## Mycolicibacterium smegmatis adk (Adenylate kinase)

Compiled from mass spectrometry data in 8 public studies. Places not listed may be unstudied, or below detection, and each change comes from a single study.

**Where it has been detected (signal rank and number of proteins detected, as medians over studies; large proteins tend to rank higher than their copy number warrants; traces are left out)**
• cultured cells | no. 83 of 2800 (7 studies, 42 to 770)

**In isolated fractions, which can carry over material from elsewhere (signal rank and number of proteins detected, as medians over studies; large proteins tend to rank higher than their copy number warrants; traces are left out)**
• cultured cells, soluble fraction | no. 270 of 1600 (1 study)
• cultured cells, ribosomes | no. 790 of 3100 (1 study)